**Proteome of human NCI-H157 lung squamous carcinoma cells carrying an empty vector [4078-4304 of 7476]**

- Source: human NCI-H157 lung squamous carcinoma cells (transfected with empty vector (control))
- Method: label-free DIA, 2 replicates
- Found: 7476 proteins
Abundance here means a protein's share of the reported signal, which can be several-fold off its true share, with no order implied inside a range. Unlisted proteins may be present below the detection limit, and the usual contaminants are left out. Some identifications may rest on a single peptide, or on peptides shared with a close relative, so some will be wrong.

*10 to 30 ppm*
- ABCB10 ATP-binding cassette sub-family B member 10, mitochondrial [Q9NRK6]
- ABCB6 ATP-binding cassette sub-family B member 6 [Q9NP58]
- ABCC3 ATP-binding cassette sub-family C member 3 [O15438]
- ACAA1 3-ketoacyl-CoA thiolase, peroxisomal [P09110]
- ACTR1B Beta-centractin [P42025]
- ACTR8 Actin-related protein 8 [Q9H981]
- AFG2B ATPase family gene 2 protein homolog B [Q9BVQ7]
- AMDHD2 N-acetylglucosamine-6-phosphate deacetylase [Q9Y303]
- ANAPC5 Anaphase-promoting complex subunit 5 [Q9UJX4]
- AP3S2 AP-3 complex subunit sigma-2 [P59780]
- AP5B1 AP-5 complex subunit beta-1 [Q2VPB7]
- APOOL MICOS complex subunit MIC27 [Q6UXV4]
- ARFGEF2 Brefeldin A-inhibited guanine nucleotide-exchange protein 2 [Q9Y6D5]
- ARHGEF16 Rho guanine nucleotide exchange factor 16 [Q5VV41]
- ARHGEF28 Rho guanine nucleotide exchange factor 28 [Q8N1W1]
- ARHGEF6 Rho guanine nucleotide exchange factor 6 [Q15052]
- ARMC8 Armadillo repeat-containing protein 8 [Q8IUR7]
- ASB6 Ankyrin repeat and SOCS box protein 6 [Q9NWX5]
- ASCC3 Activating signal cointegrator 1 complex subunit 3 [Q8N3C0]
- ATM Serine-protein kinase ATM [Q13315]
- ATXN2 Ataxin-2 [Q99700]
- AVL9 Late secretory pathway protein AVL9 homolog [Q8NBF6]
- BBX HMG box transcription factor BBX [Q8WY36]
- BCAP29 B-cell receptor-associated protein 29 [Q9UHQ4]
- BCL9L B-cell CLL/lymphoma 9-like protein [Q86UU0]
- BICC1 Protein bicaudal C homolog 1 [Q9H694]
- BNIP2 BCL2/adenovirus E1B 19 kDa protein-interacting protein 2 [Q12982]
- BRD2 Bromodomain-containing protein 2 [P25440]
- BRD3 Bromodomain-containing protein 3 [Q15059]
- BTAF1 TATA-binding protein-associated factor 172 [O14981]
- C1orf226 Uncharacterized protein C1orf226 [A1L170]
- CARNMT1 Carnosine N-methyltransferase [Q8N4J0]
- CASK Peripheral plasma membrane protein CASK [O14936]
- CC2D1B Coiled-coil and C2 domain-containing protein 1B [Q5T0F9]
- CCDC50 Coiled-coil domain-containing protein 50 [Q8IVM0]
- CD99 CD99 antigen [P14209]
- CDC42BPA Serine/threonine-protein kinase MRCK alpha [Q5VT25]
- CDCA8 Borealin [Q53HL2]
- CDK17 Cyclin-dependent kinase 17 [Q00537]
- CDKN1C Cyclin-dependent kinase inhibitor 1C [P49918]
- CDR2L Cerebellar degeneration-related protein 2-like [Q86X02]
- CDYL Chromodomain Y-like protein [Q9Y232]
- CENPB Major centromere autoantigen B [P07199]
- CHAF1B Chromatin assembly factor 1 subunit B [Q13112]
- CHD3 Chromodomain-helicase-DNA-binding protein 3 [Q12873]
- CHPT1 Cholinephosphotransferase 1 [Q8WUD6]
- CHST14 Carbohydrate sulfotransferase 14 [Q8NCH0]
- CIB1 Calcium and integrin-binding protein 1 [Q99828]
- CLPP ATP-dependent Clp protease proteolytic subunit, mitochondrial [Q16740]
- CNNM4 Metal transporter CNNM4 [Q6P4Q7]
- CNOT8 CCR4-NOT transcription complex subunit 8 [Q9UFF9]
- COMMD3 COMM domain-containing protein 3 [Q9UBI1]
- COPRS Coordinator of PRMT5 and differentiation stimulator [Q9NQ92]
- COPS7B COP9 signalosome complex subunit 7b [Q9H9Q2]
- COQ6 Ubiquinone biosynthesis monooxygenase COQ6, mitochondrial [Q9Y2Z9]
- DCTN5 Dynactin subunit 5 [Q9BTE1]
- DDX28 Probable ATP-dependent RNA helicase DDX28 [Q9NUL7]
- DDX51 ATP-dependent RNA helicase DDX51 [Q8N8A6]
- DDX60 Probable ATP-dependent RNA helicase DDX60 [Q8IY21]
- DERA Deoxyribose-phosphate aldolase [Q9Y315]
- DERL2 Derlin-2 [Q9GZP9]
- DESI1 Desumoylating isopeptidase 1 [Q6ICB0]
- DHX40 Probable ATP-dependent RNA helicase DHX40 [Q8IX18]
- DOCK7 Dedicator of cytokinesis protein 7 [Q96N67]
- DPH2 2-(3-amino-3-carboxypropyl)histidine synthase subunit 2 [Q9BQC3]
- ECT2 Protein ECT2 [Q9H8V3]
- EMC6 ER membrane protein complex subunit 6 [Q9BV81]
- ENO2 Gamma-enolase [P09104]
- ENOSF1 Mitochondrial enolase superfamily member 1 [Q7L5Y1]
- EP300 Histone acetyltransferase p300 [Q09472]
- ERAP1 Endoplasmic reticulum aminopeptidase 1 [Q9NZ08]
- EXOC8 Exocyst complex component 8 [Q8IYI6]
- FAM20B Glycosaminoglycan xylosylkinase [O75063]
- FARS2 Phenylalanine--tRNA ligase, mitochondrial [O95363]
- FBXL18 F-box/LRR-repeat protein 18 [Q96ME1]
- FKBP15 FK506-binding protein 15 [Q5T1M5]
- FNBP1 Formin-binding protein 1 [Q96RU3]
- GBP1 Guanylate-binding protein 1 [P32455]
- GDPD3 Lysophospholipase D GDPD3 [Q7L5L3]
- GGA1 ADP-ribosylation factor-binding protein GGA1 [Q9UJY5]
- GINS2 DNA replication complex GINS protein PSF2 [Q9Y248]
- GLB1 Beta-galactosidase [P16278]
- GLE1 mRNA export factor GLE1 [Q53GS7]
- GLRX5 Glutaredoxin-related protein 5, mitochondrial [Q86SX6]
- GOLM1 Golgi membrane protein 1 [Q8NBJ4]
- GOSR1 Golgi SNAP receptor complex member 1 [O95249]
- GPT2 Alanine aminotransferase 2 [Q8TD30]
- HEXIM2 Protein HEXIM2 [Q96MH2]
- HPS6 BLOC-2 complex member HPS6 [Q86YV9]
- HSPA1L Heat shock 70 kDa protein 1-like [P34931]
- HUS1 Checkpoint protein HUS1 [O60921]
- HYI Putative hydroxypyruvate isomerase [Q5T013]
- IPPK Inositol-pentakisphosphate 2-kinase [Q9H8X2]
- JAK1 Tyrosine-protein kinase JAK1 [P23458]
- JUN Transcription factor Jun [P05412]
- KIF16B Kinesin-like protein KIF16B [Q96L93]
- KIF18B Kinesin-like protein KIF18B [Q86Y91]
- KIRREL1 Kin of IRRE-like protein 1 [Q96J84]
- KRAS GTPase KRas [P01116]
- LAMB3 Laminin subunit beta-3 [Q13751]
- LANCL2 LanC-like protein 2 [Q9NS86]
- LIMD1 LIM domain-containing protein 1 [Q9UGP4]
- LRRC8A Volume-regulated anion channel subunit LRRC8A [Q8IWT6]
- LSM1 U6 snRNA-associated Sm-like protein LSm1 [O15116]
- MACROD1 ADP-ribose glycohydrolase MACROD1 [Q9BQ69]
- MAD2L2 Mitotic spindle assembly checkpoint protein MAD2B [Q9UI95]
- MAN2A1 Alpha-mannosidase 2 [Q16706]
- MAPK9 Mitogen-activated protein kinase 9 [P45984]
- MARCHF6 E3 ubiquitin-protein ligase MARCHF6 [O60337]
- MCM3AP Germinal-center associated nuclear protein [O60318]
- MCTP2 Multiple C2 and transmembrane domain-containing protein 2 [Q6DN12]
- MED20 Mediator of RNA polymerase II transcription subunit 20 [Q9H944]
- MED27 Mediator of RNA polymerase II transcription subunit 27 [Q6P2C8]
- MED4 Mediator of RNA polymerase II transcription subunit 4 [Q9NPJ6]
- MED6 Mediator of RNA polymerase II transcription subunit 6 [O75586]
- MFN1 Mitofusin-1 [Q8IWA4]
- MICU2 Calcium uptake protein 2, mitochondrial [Q8IYU8]
- MIEF1 Mitochondrial ribosome and complex I assembly factor AltMIEF1 [L0R8F8]
- MIER1 Mesoderm induction early response protein 1 [Q8N108]
- MMAB Corrinoid adenosyltransferase MMAB [Q96EY8]
- MPHOSPH8 M-phase phosphoprotein 8 [Q99549]
- MRPS18C Small ribosomal subunit protein bS18m [Q9Y3D5]
- MT-ND5 NADH-ubiquinone oxidoreductase chain 5 [P03915]
- MTA1 Metastasis-associated protein MTA1 [Q13330]
- MTO1 5-taurinomethyluridine-[tRNA] synthase subunit MTO1, mitochondrial [Q9Y2Z2]
- MYL6B Myosin light chain 6B [P14649]
- NAA16 N-alpha-acetyltransferase 16, NatA auxiliary subunit [Q6N069]
- NAPG Gamma-soluble NSF attachment protein [Q99747]
- NBEAL2 Neurobeachin-like protein 2 [Q6ZNJ1]
- NCAPH2 Condensin-2 complex subunit H2 [Q6IBW4]
- NCOA4 Nuclear receptor coactivator 4 [Q13772]
- NDUFAF1 Complex I intermediate-associated protein 30, mitochondrial [Q9Y375]
- NDUFB6 NADH dehydrogenase [ubiquinone] 1 beta subcomplex subunit 6 [O95139]
- NELFA Negative elongation factor A [Q9H3P2]
- NIPSNAP1 Protein NipSnap homolog 1 [Q9BPW8]
- NME7 Nucleoside diphosphate kinase homolog 7 [Q9Y5B8]
- NOL12 Nucleolar protein 12 [Q9UGY1]
- NR2C2 Nuclear receptor subfamily 2 group C member 2 [P49116]
- NUDT9 ADP-ribose pyrophosphatase, mitochondrial [Q9BW91]
- ORC3 Origin recognition complex subunit 3 [Q9UBD5]
- ORC5 Origin recognition complex subunit 5 [O43913]
- OSBPL11 Oxysterol-binding protein-related protein 11 [Q9BXB4]
- OTUD7B OTU domain-containing protein 7B [Q6GQQ9]
- P3H2 Prolyl 3-hydroxylase 2 [Q8IVL5]
- P4HTM Transmembrane prolyl 4-hydroxylase [Q9NXG6]
- PARP2 Poly [ADP-ribose] polymerase 2 [Q9UGN5]
- PARP9 Protein mono-ADP-ribosyltransferase PARP9 [Q8IXQ6]
- PARVB Beta-parvin [Q9HBI1]
- PBXIP1 Pre-B-cell leukemia transcription factor-interacting protein 1 [Q96AQ6]
- PDPR Pyruvate dehydrogenase phosphatase regulatory subunit, mitochondrial [Q8NCN5]
- PDXP Chronophin [Q96GD0]
- PEG10 Retrotransposon-derived protein PEG10 [Q86TG7]
- PHF10 PHD finger protein 10 [Q8WUB8]
- PHF2 Lysine-specific demethylase PHF2 [O75151]
- PHKB Phosphorylase b kinase regulatory subunit beta [Q93100]
- PHLDB2 Pleckstrin homology-like domain family B member 2 [Q86SQ0]
- PI4KA Phosphatidylinositol 4-kinase alpha [P42356]
- PIP4K2A Phosphatidylinositol 5-phosphate 4-kinase type-2 alpha [P48426]
- PLEKHA2 Pleckstrin homology domain-containing family A member 2 [Q9HB19]
- PM20D2 Xaa-Arg dipeptidase [Q8IYS1]
- PMF1 Polyamine-modulated factor 1 [Q6P1K2]
- PNISR Arginine/serine-rich protein PNISR [Q8TF01]
- PNKD Probable thioesterase PNKD [Q8N490]
- POLR3A DNA-directed RNA polymerase III subunit RPC1 [O14802]
- POLR3D DNA-directed RNA polymerase III subunit RPC4 [P05423]
- PPP2R2D Serine/threonine-protein phosphatase 2A 55 kDa regulatory subunit B delta isoform [Q66LE6]
- PRKCA Protein kinase C alpha type [P17252]
- PURB Transcriptional regulator protein Pur-beta [Q96QR8]
- RAB11FIP1 Rab11 family-interacting protein 1 [Q6WKZ4]
- RBM15B Putative RNA-binding protein 15B [Q8NDT2]
- RCC1L RCC1-like G exchanging factor-like protein [Q96I51]
- RDH14 Retinol dehydrogenase 14 [Q9HBH5]
- RILPL1 RILP-like protein 1 [Q5EBL4]
- RIPOR1 Rho family-interacting cell polarization regulator 1 [Q6ZS17]
- RNF220 E3 ubiquitin-protein ligase RNF220 [Q5VTB9]
- RPP40 Ribonuclease P protein subunit p40 [O75818]
- RSRC2 Arginine/serine-rich coiled-coil protein 2 [Q7L4I2]
- S100A2 Protein S100-A2 [P29034]
- SCAF1 Splicing factor, arginine/serine-rich 19 [Q9H7N4]
- SCAMP2 Secretory carrier-associated membrane protein 2 [O15127]
- SELENOO Protein adenylyltransferase SelO, mitochondrial [Q9BVL4]
- SETX Probable helicase senataxin [Q7Z333]
- SIL1 Nucleotide exchange factor SIL1 [Q9H173]
- SKIC2 Superkiller complex protein 2 [Q15477]
- SLC39A10 Zinc transporter ZIP10 [Q9ULF5]
- SLC44A1 Choline transporter-like protein 1 [Q8WWI5]
- SMG7 Nonsense-mediated mRNA decay factor SMG7 [Q92540]
- SMYD5 Protein-lysine N-trimethyltransferase SMYD5 [Q6GMV2]
- SRBD1 S1 RNA-binding domain-containing protein 1 [Q8N5C6]
- SRFBP1 Serum response factor-binding protein 1 [Q8NEF9]
- SRGN Serglycin [P10124]
- STBD1 Starch-binding domain-containing protein 1 [O95210]
- STK26 Serine/threonine-protein kinase 26 [Q9P289]
- STRN Striatin [O43815]
- SUMF1 Formylglycine-generating enzyme [Q8NBK3]
- SUMF2 Inactive C-alpha-formylglycine-generating enzyme 2 [Q8NBJ7]
- SURF6 Surfeit locus protein 6 [O75683]
- TAMM41 Phosphatidate cytidylyltransferase, mitochondrial [Q96BW9]
- TCAF1 TRPM8 channel-associated factor 1 [Q9Y4C2]
- TCEAL4 Transcription elongation factor A protein-like 4 [Q96EI5]
- TFAP2A Transcription factor AP-2-alpha [P05549]
- TIA1 Cytotoxic granule associated RNA binding protein TIA1 [P31483]
- TIMMDC1 Complex I assembly factor TIMMDC1, mitochondrial [Q9NPL8]
- TMEM161A Transmembrane protein 161A [Q9NX61]
- TMT1B Thiol S-methyltransferase TMT1B [Q6UX53]
- TRAF6 TNF receptor-associated factor 6 [Q9Y4K3]
- TRMT11 tRNA (guanine(10)-N(2))-methyltransferase TRMT11 [Q7Z4G4]
- TSEN15 tRNA-splicing endonuclease subunit Sen15 [Q8WW01]
- TSPAN8 Tetraspanin-8 [P19075]
- TTC38 Tetratricopeptide repeat protein 38 [Q5R3I4]
- TTF1 Transcription termination factor 1 [Q15361]
- TYSND1 Peroxisomal leader peptide-processing protease [Q2T9J0]
- UBAC1 Ubiquitin-associated domain-containing protein 1 [Q9BSL1]
- UBAP1 Ubiquitin-associated protein 1 [Q9NZ09]
- UBE4A Ubiquitin conjugation factor E4 A [Q14139]
- UNC119B Protein unc-119 homolog B [A6NIH7]
- UPF3B Regulator of nonsense transcripts 3B [Q9BZI7]
- URB2 Unhealthy ribosome biogenesis protein 2 homolog [Q14146]
- USP28 Ubiquitin carboxyl-terminal hydrolase 28 [Q96RU2]
- USP48 Ubiquitin carboxyl-terminal hydrolase 48 [Q86UV5]
- VPS33B Vacuolar protein sorting-associated protein 33B [Q9H267]
- VTI1B Vesicle transport through interaction with t-SNAREs homolog 1B [Q9UEU0]
- XPA DNA repair protein complementing XP-A cells [P23025]
- YBEY Endoribonuclease YbeY [P58557]
- ZBTB8OS Protein archease [Q8IWT0]
- ZGPAT Zinc finger CCCH-type with G patch domain-containing protein [Q8N5A5]
- ZNF131 Zinc finger protein 131 [P52739]